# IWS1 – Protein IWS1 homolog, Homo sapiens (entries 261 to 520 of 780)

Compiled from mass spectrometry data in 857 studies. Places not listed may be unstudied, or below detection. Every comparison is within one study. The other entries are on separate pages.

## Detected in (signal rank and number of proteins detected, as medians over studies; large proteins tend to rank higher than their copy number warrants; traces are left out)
Flp-In T-REx 293 cells  #2700 of 8300 (1 study)
lung microvascular endothelial cells  #2000 of 4600 (1 study)
U2OS cells  #2400 of 6500 (14 studies, middle half 1900 to 3100)
intrahepatic cholangiocarcinoma cell lines  #1500 of 2700 (1 study)
low-grade serous ovarian carcinoma cell lines  #2200 of 5500 (1 study)
midbrain organoids  #2400 of 6300 (1 study)
Huh7 cells (Homo sapiens with MERS coronavirus)  #2500 of 6900 (1 study)
HL-60 cells  #2200 of 5500 (4 studies, 1300 to 3100)
LS174T cells  #2100 of 4700 (2 studies, 1900 to 2200)
granulosa cells  #2300 of 5700 (1 study)
iPSC-derived podocytes  #1800 of 3400 (1 study)
NCI-H23 cells  #2300 of 6100 (2 studies, 2300 to 2400)
CD34+ bone marrow cells  #1900 of 4100 (1 study)
HFFF-TERT fibroblasts (Homo sapiens with Human betaherpesvirus 5)  #2500 of 7000 (2 studies, 2400 to 2700)
lentoid bodies  #2800 of 8700 (1 study)
skeletal muscle  #2100 of 4600 (2 studies, 1300 to 2800)
U-87 MG cells  #2700 of 7900 (2 studies, 1500 to 3900)
HT-1080 cells  #2700 of 8200 (3 studies, 2200 to 3400)
ovarian clear cell carcinoma cells  #2400 of 6100 (1 study)
vertebra bone marrow  #2200 of 5400 (1 study)
astrocytes (Homo sapiens with Severe acute respiratory syndrome coronavirus 2)  #2300 of 5600 (1 study)
prostate cancer cells  #2800 of 8400 (2 studies, 2600 to 3000)
Calu-3 cells (Homo sapiens with Severe acute respiratory syndrome coronavirus 2)  #2600 of 7400 (4 studies, 1700 to 2800)
AGS cells  #2200 of 5300 (3 studies, 2000 to 2200)
glioblastoma cells  #2600 of 7200 (3 studies, 2600 to 3600)
MCF10A cells  #2600 of 7200 (5 studies, 2100 to 3700)
lung endothelial cells  #2800 of 8500 (1 study)
TT cells  #2800 of 8100 (1 study)
leukemic stem/progenitor cells  #2700 of 7800 (1 study)
PC-3 cells  #2600 of 7200 (6 studies, 2000 to 3700)
NCI-H660 cells  #3000 of 9500 (1 study)
SUP-T1 cells  #1600 of 2700 (2 studies, 1600 to 1700)
LM2 cells  #2700 of 7400 (1 study)
EBC-1 cells  #2200 of 5000 (2 studies, 1400 to 3000)
RH36 cells  #2000 of 4300 (1 study)
A549 cells (Homo sapiens with Severe acute respiratory syndrome coronavirus 2)  #2400 of 6000 (2 studies)
WM239A cells  #2600 of 7200 (1 study)
SK-OV-3 cells  #2000 of 3900 (3 studies, 1900 to 2500)
SIG-M5 cells  #2400 of 5800 (1 study)
CHME3 cells  #1900 of 3800 (1 study)
cervical squamous cell carcinoma cells  #2500 of 6300 (1 study)
NB4 cells  #2200 of 4900 (2 studies, 2000 to 2300)
AML cells  #2400 of 6000 (3 studies, 2400 to 2700)
diffuse intrinsic pontine glioma cells  #1600 of 2600 (1 study)
MFM223 and MDA-MB-231 cells  #2600 of 6900 (1 study)
LS1034 cells  #2800 of 7900 (1 study)
NIH:OVCAR-3 cells  #2200 of 4900 (1 study)
cardiac endothelial cells  #2900 of 8400 (1 study)
HPAC cells  #2500 of 6100 (1 study)
liver metastasis  #2700 of 7000 (1 study)
A549 cells (Homo sapiens with Influenza A virus)  #2700 of 7100 (4 studies, 1800 to 3100)
neural stem cell spheroids  #1700 of 2600 (1 study)
KBM-7 cells  #2800 of 7500 (1 study)
LX-2 cells  #2800 of 7300 (2 studies, 2700 to 2800)
UPMD2 cells  #1800 of 3200 (1 study)
mobilized peripheral blood CD34+ cells  #2900 of 8300 (1 study)
MRC-5 cells (Homo sapiens with Simian adenovirus Y25 with Severe acute respiratory syndrome coronavirus 2)  #2500 of 5900 (1 study)
MDA-MB-231 cells  #2400 of 5600 (24 studies, middle half 2000 to 2900)
VL-17A cells  #2500 of 6100 (1 study)
DU145 cells  #2600 of 6200 (2 studies, 2000 to 3200)
U937 cells  #2400 of 5400 (6 studies, 1600 to 2600)
THP-1 macrophages  #2400 of 5500 (4 studies, 2000 to 2600)
frontal lobe  #1800 of 3000 (1 study)
ME-1 cells  #2500 of 5800 (1 study)
liver endothelial cells  #3000 of 8400 (1 study)
NCI-H1568 cells  #2800 of 7200 (1 study)
pancreatic duct-like organoids  #2400 of 5200 (2 studies, 2300 to 2400)
valve interstitial cells  #2900 of 7600 (1 study)
colon organoids  #2400 of 5400 (2 studies, 2300 to 2500)
HBEC3-KT cells  #2200 of 4600 (1 study)
SKM-1 cells  #2500 of 6000 (1 study)
neurons  #2500 of 5800 (1 study)
SaOS-2 cells  #2800 of 7000 (1 study)
VCaP cells  #2600 of 6300 (2 studies, 2100 to 3200)
A375 cells  #2500 of 5900 (12 studies, middle half 2100 to 2900)
tumor  #2600 of 6200 (1 study)
Mono-Mac-6 cells  #2600 of 6000 (1 study)
liver  #2800 of 7000 (3 studies, 2500 to 4100)
PLB-985 cells  #2600 of 5900 (1 study)
umbilical vein endothelial cells  #2500 of 5600 (4 studies, 2000 to 3200)
KURAMOCHI cells  #2400 of 5100 (1 study)
HPB-ALL cells  #1900 of 3200 (1 study)
A673 cells  #2600 of 5900 (2 studies, 2200 to 3000)
U251 cells  #2700 of 6600 (2 studies, 2300 to 3200)
astrocytes  #2500 of 5600 (1 study)
KM12L4a cells  #2500 of 5600 (1 study)
HEL92.1.7 cells  #2600 of 5800 (1 study)
HEL cells  #2500 of 5500 (1 study)
SW1463 cells  #3100 of 8600 (1 study)
tonsil  #2400 of 5000 (1 study)
iPSC-derived cortical neurons  #2500 of 5500 (2 studies, 1900 to 3100)
CaOV3 cells  #2400 of 5000 (1 study)
double-positive cells  #2600 of 5800 (1 study)
CD4+CCR6+ T cells  #2400 of 5000 (1 study)
exocrine pancreas  #2600 of 5800 (2 studies, 2000 to 3200)
UPMM3 cells  #1900 of 3200 (1 study)
MM6 cells  #2600 of 5900 (1 study)
blood outgrowth endothelial cells  #3100 of 8300 (1 study)
Huh-7 Lunet cells  #1800 of 2700 (1 study)
KG-1 cells  #2700 of 6000 (1 study)
BT-20 cells  #2700 of 6000 (2 studies)
iPSC-derived astrocytes  #2800 of 6900 (3 studies, 2300 to 3800)
SK-BR-3 cells  #2600 of 5700 (2 studies, 2000 to 3200)
tumor pericytes  #2600 of 5600 (1 study)
ARPE-19 cells  #2800 of 6600 (2 studies)
MDA-MB-468 cells  #2700 of 6200 (4 studies, 2100 to 3300)
OE33 cells  #2600 of 5500 (1 study)
SET-2 cells  #2700 of 5900 (1 study)
CD4+ CAR-T cells  #2500 of 5100 (1 study)
A549-ACE2 cells  #2600 of 5700 (3 studies, 1500 to 3500)
acute myeloid leukemia cells  #2300 of 4300 (1 study)
coronary artery endothelial cells  #2400 of 4800 (2 studies, 1600 to 3200)
CD34+ hematopoietic stem/progenitor cells  #2900 of 7000 (1 study)
DLD-1 cells  #2300 of 4200 (8 studies, middle half 2000 to 2700)
SW48 cells  #2000 of 3400 (1 study)
LOUCY cells  #2100 of 3600 (1 study)
T47D cells  #2700 of 5700 (4 studies, 990 to 3300)
bladder cancer cell lines  #2500 of 4900 (1 study)
TIG-3 cells  #2900 of 6700 (1 study)
colorectal cancer organoids  #2800 of 6300 (2 studies, 2700 to 3000)
SD-1 cells  #2700 of 5700 (1 study)
A549-ACE2 cells (Homo sapiens with Severe acute respiratory syndrome coronavirus 2)  #2700 of 5700 (3 studies, 1600 to 3500)
CCRF-CEM cells  #2200 of 3600 (1 study)
MUTZ-3 cells  #2300 of 4200 (1 study)
dermal fibroblasts  #2800 of 5900 (5 studies, 2000 to 3100)
RS4;11 cells  #2800 of 5800 (1 study)
H1975 cells  #2000 of 3000 (1 study)
OCI-AML5 cells  #2800 of 5900 (1 study)
iPSC-derived myoblasts  #2700 of 5700 (1 study)
pancreatic islets  #3000 of 6900 (1 study)
SNU-387 cells  #2900 of 6300 (2 studies, 2300 to 3400)
MOLM-13 cells  #2800 of 5800 (3 studies, 1600 to 3400)
Capan-2 cells  #2600 of 4900 (1 study)
pancreatic neuroendocrine neoplasm  #3100 of 7000 (1 study)
KG-1a cells  #2800 of 6000 (1 study)
RPE1 cells  #2000 of 2900 (1 study)
lung  #3400 of 8800 (3 studies, 2600 to 3600)
EOL-1 cells  #2800 of 5900 (1 study)
DKFZ-BT66 cells  #2800 of 5700 (1 study)
HGEK-16 gingival keratinocytes  #2100 of 3100 (1 study)
KARPAS-45 cells  #2100 of 3400 (1 study)
HPAF-II cells  #2600 of 4900 (1 study)
retinal pigment epithelium  #3100 of 7100 (1 study)
PEER cells  #2200 of 3400 (1 study)
SK-HEP-1 cells  #2200 of 3600 (1 study)
BT-474 cells  #2900 of 5800 (4 studies, 860 to 3700)
CD8+ T cells  #2000 of 2900 (1 study)
organotypic epidermis  #3100 of 6700 (1 study)
22Rv1 cells  #2900 of 6000 (5 studies, 2500 to 3000)
K029A cells  #3000 of 6600 (1 study)
bronchial epithelial cells (Homo sapiens with Severe acute respiratory syndrome coronavirus 2)  #2700 of 5400 (1 study)
ES-2 cells  #2600 of 4800 (1 study)
iPS cells  #2500 of 4300 (3 studies, 2300 to 2600)
prostate cancer organoids  #3200 of 7100 (1 study)
OCI-AML3 cells  #2500 of 4300 (3 studies, 2100 to 2600)
H4 cells  #2700 of 5100 (1 study)
Huh1 cells  #2900 of 5900 (2 studies, 2500 to 3300)
HGEK-16 gingival keratinocytes (Homo sapiens with Aggregatibacter actinomycetemcomitans)  #2200 of 3300 (1 study)
dermal lymphatic endothelial cells  #2600 of 4600 (1 study)
ECRF24 cells  #2200 of 3300 (1 study)
UPMM2 cells  #2100 of 3000 (1 study)
skin fibroblasts  #2500 of 4500 (6 studies, 1500 to 3100)
Ishikawa cells  #2800 of 5400 (2 studies, 1900 to 3700)
ovarian tumor  #3300 of 7300 (3 studies, 3200 to 3300)
HSB-2 cells  #2200 of 3300 (1 study)
pelvis  #2800 of 5400 (1 study)
breast tumor  #2900 of 5700 (2 studies)
breast  #3100 of 6600 (2 studies, 2300 to 3900)
MOLT-16 cells  #2200 of 3400 (1 study)
myotubes  #2700 of 4800 (1 study)
SeAx cells  #2300 of 3500 (1 study)
UT-7 cells  #3000 of 5900 (1 study)
ALL-SIL cells  #2200 of 3300 (1 study)
brain  #3100 of 6300 (1 study)
IMR-32 cells  #2200 of 3200 (1 study)
RERF-LC-KJ cells  #2200 of 3300 (1 study)
bronchial epithelial cells  #2900 of 5500 (1 study)
hepatocytes  #2800 of 5200 (1 study)
bone marrow mesenchymal stromal cells  #3000 of 5800 (1 study)
iPSC-derived dopaminergic neurons  #3700 of 8800 (1 study)
peripheral blood leukocytes  #2500 of 4100 (1 study)
HPNE cells  #2800 of 4900 (1 study)
NCI-H1650 cells  #2300 of 3300 (1 study)
pluripotent stem cell-derived neurons  #2500 of 4100 (1 study)
A549 cells (Homo sapiens with Influenza B virus)  #2900 of 5300 (1 study)
neuroepithelial stem cells  #2300 of 3200 (1 study)
A1847 cells  #2600 of 4400 (1 study)
vertebra  #3000 of 5700 (1 study)
C-28/I2 cells  #2500 of 3800 (1 study)
HUVEC-CS cells  #3100 of 5900 (1 study)
OVSAHO cells  #2800 of 5000 (1 study)
ML-2 cells  #3100 of 5800 (1 study)
placenta barrier model  #3400 of 7000 (1 study)
N/TERT keratinocytes  #2800 of 4700 (1 study)
Expi293F cells  #2400 of 3400 (1 study)
OVCAR-8 cells  #3200 of 6300 (2 studies, 3200 to 3300)
ACHN cells  #2400 of 3400 (1 study)
pancreatic stellate cells  #2700 of 4200 (1 study)
keratinocytes  #2800 of 4600 (2 studies, 2200 to 3400)
PL-21 cells  #3100 of 5700 (1 study)
pancreatic tumor  #3700 of 8200 (2 studies, 3400 to 4100)
luminal progenitor cells  #3100 of 5800 (1 study)
AML blasts  #3100 of 5800 (2 studies, 2000 to 4200)
OECM-1 cells  #3400 of 6700 (1 study)
skin  #3000 of 5200 (3 studies, 2900 to 3600)
pancreas  #3300 of 6200 (1 study)
articular chondrocytes  #3500 of 7200 (1 study)
colorectal adenoma  #3300 of 6300 (2 studies, 2400 to 4200)
SUM159PT cells  #3100 of 5600 (5 studies, 1900 to 4100)
bronchial epithelial cells (Homo sapiens with Severe acute respiratory syndrome-related coronavirus)  #3100 of 5400 (1 study)
kidney tubular epithelial cells  #4000 of 9200 (1 study)
ChiPS4 cells  #2600 of 3900 (1 study)
D283 Med cells  #4100 of 9600 (1 study)
blood neutrophils  #2800 of 4400 (4 studies, 2200 to 3000)
MCF7 and T47D cells  #3600 of 7400 (1 study)
monocyte-derived macrophages  #3200 of 5800 (4 studies, 2900 to 3600)
BT40 cells  #2900 of 4600 (1 study)
intestinal organoid monolayers (Homo sapiens with microbial community)  #3400 of 6300 (1 study)
HepAD38 cells  #2800 of 4400 (1 study)
synovial fibroblasts  #3300 of 6000 (1 study)
iPSC-derived midbrain dopaminergic neurons  #3500 of 6800 (2 studies, 3500 to 3600)
Huh7 xenograft tumor (Homo sapiens with Mus musculus)  #2800 of 4400 (1 study)
LGG275 astrocytoma cells  #3100 of 5300 (1 study)
MEL202 R625G-DEG cells  #3800 of 7900 (1 study)
GAMG cells  #3700 of 7400 (1 study)
SK-MEL-239 cells  #3000 of 4700 (1 study)
cortical organoids  #3200 of 5500 (2 studies, 2600 to 3900)
left ventricle  #3600 of 6700 (2 studies, 3500 to 3600)
enteroids  #3500 of 6300 (1 study)
hepatic stellate cells  #3600 of 6400 (1 study)
skull  #3200 of 5100 (1 study)
cultured adipocytes  #3500 of 6000 (1 study)
gingival fibroblasts (Homo sapiens with Human alphaherpesvirus 1)  #3300 of 5200 (1 study)
brain organoids (Homo sapiens with Oropouche virus)  #3300 of 5200 (1 study)
HFFF2 cells (Homo sapiens with Human betaherpesvirus 5)  #3800 of 6800 (1 study)
dentate gyrus  #3200 of 4900 (1 study)
differentiated neural progenitor cells  #3600 of 5900 (1 study)
A549-ACE2 cells (Homo sapiens with Severe acute respiratory syndrome-related coronavirus)  #3500 of 5700 (1 study)
SK-N-BE(2)-C cells  #3200 of 4700 (1 study)
liver sinusoidal endothelial cells  #3900 of 6800 (1 study)
kidney tubulointerstitium  #3900 of 6800 (1 study)
HLE-B3 cells  #3200 of 4600 (1 study)
soleus muscle  #3200 of 4700 (2 studies, 2500 to 4000)
Burkitt lymphoma tumor  #3300 of 4900 (1 study)
transplanted colon organoids  #3900 of 6700 (1 study)
testis  #3600 of 5700 (1 study)
patient-derived tumoroids  #3900 of 6600 (1 study)
HFFF2 cells  #4000 of 6700 (1 study)
skin organoid epidermis  #4100 of 7100 (1 study)
proximal tubular epithelial cells  #3900 of 6400 (1 study)
microglia  #4300 of 7200 (1 study)
mesangial cells  #4200 of 6800 (1 study)
MDA-MB-231-LM2 cells  #3800 of 5600 (1 study)
jejunal enterocytes  #4000 of 6200 (1 study)
RCC4 cells  #4100 of 6300 (1 study)
jejunal enteroids  #4400 of 6700 (1 study)
metastatic pancreatic ductal adenocarcinoma tumor  #4500 of 7000 (1 study)
Ewing sarcoma cells  #4800 of 7300 (1 study)
jejunal mucosa  #4500 of 6400 (1 study)
white matter  #4800 of 6900 (1 study)